== rpsR Small ribosomal subunit protein bS18 in Cupriavidus metallidurans [Q1LLX0] ==

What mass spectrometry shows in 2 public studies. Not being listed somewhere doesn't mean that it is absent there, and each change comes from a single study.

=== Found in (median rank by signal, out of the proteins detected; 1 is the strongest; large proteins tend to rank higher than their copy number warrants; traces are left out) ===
* cultured cells | rank 580 of 1900 (2 studies, 530 to 630)

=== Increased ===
* copper ions (3 days) vs untreated [Cupriavidus metallidurans CH34 cells in mineral water]: 2.1-fold (n=3)
* copper ions (4 days) vs untreated [Cupriavidus metallidurans CH34 cells in mineral water]: 3.5-fold (n=3)